# FDM4 (Factor of DNA methylation 4) in Arabidopsis thaliana [Q9LMH6]

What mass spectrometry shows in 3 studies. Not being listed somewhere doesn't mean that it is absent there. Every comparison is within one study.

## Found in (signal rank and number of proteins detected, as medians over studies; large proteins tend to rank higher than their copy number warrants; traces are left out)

whole plant [no. 6200 of 10000 (1 study)]

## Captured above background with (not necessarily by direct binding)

ACINUS-TurboID vs TurboID-YFP control — streptavidin pull-downs from 10-day-old Arabidopsis thaliana seedlings — 160x (n=3)
ACINUSΔRSB-TurboID vs TurboID-YFP control — streptavidin pull-downs from 10-day-old Arabidopsis thaliana seedlings — 11x (n=3)
PININ-TurboID vs TurboID-YFP control — streptavidin pull-downs from 10-day-old Arabidopsis thaliana seedlings — 11x (n=3)
SR45-TurboID vs TurboID-YFP control — streptavidin pull-downs from 10-day-old Arabidopsis thaliana seedlings — 25x (n=3)
RSB-TurboID pull-down vs YFP-TurboID control — streptavidin pull-downs from biotin-treated Arabidopsis thaliana seedlings expressing TurboID fusions — 11x (n=3)